**CRAT, Carn_acyltransf domain-containing protein, Macaca fascicularis [A0A2K5TZN7]**

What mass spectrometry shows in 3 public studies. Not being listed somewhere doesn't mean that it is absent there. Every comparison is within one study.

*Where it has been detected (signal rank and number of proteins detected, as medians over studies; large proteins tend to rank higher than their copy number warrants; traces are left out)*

  sperm; rank 71 of 1500 (1 study)
  liver; rank 750 of 4300 (1 study)

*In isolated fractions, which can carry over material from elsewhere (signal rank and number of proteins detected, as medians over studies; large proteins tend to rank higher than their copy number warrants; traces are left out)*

  cerebral cortex, synaptosomes; rank 1500 of 7900 (1 study)